Title: Beta-hexosaminidase (V5H217) in Ixodes ricinus

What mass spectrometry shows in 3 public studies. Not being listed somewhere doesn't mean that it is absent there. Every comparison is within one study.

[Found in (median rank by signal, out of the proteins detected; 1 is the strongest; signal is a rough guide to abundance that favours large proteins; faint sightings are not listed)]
- midgut | rank 370 of 820 (3 studies, 330 to 440)

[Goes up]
- two days of feeding vs unfed [midgut of Ixodes ricinus nymphs]: 2.6-fold (n=3)
- 3 days of feeding vs unfed [midgut of adult female Ixodes ricinus ticks]: 9.3-fold (n=3)
- 5 days of feeding vs unfed [midgut of adult female Ixodes ricinus ticks]: 8.7-fold (n=3)
- 11 days after detachment vs unfed [midgut of adult female Ixodes ricinus ticks]: 3.9-fold (n=3)